## Glucose-1-phosphate adenylyltransferase (LOC541902) in Zea mays [Q3SAE4]

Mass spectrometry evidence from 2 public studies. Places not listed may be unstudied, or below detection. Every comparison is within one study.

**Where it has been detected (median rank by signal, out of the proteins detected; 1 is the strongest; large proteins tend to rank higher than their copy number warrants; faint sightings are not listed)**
leaf; rank 640 of 1200 (1 study)

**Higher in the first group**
low nitrogen (10% N) vs high nitrogen (100% N) [leaves of popcorn inbred line P2 (high nitrogen use efficiency) at V6 stage]: 2.6x (n=3)
low nitrogen (10% N) vs high nitrogen (100% N) [leaves of popcorn inbred line L80 (low nitrogen use efficiency) at V6 stage]: 2.1x (n=3)
PEG osmotic stress vs control in sensitive line [leaves of popcorn maize seedlings of the osmotic-sensitive inbred line 1877-3]: quantified only in Sensitive PEG (n=3)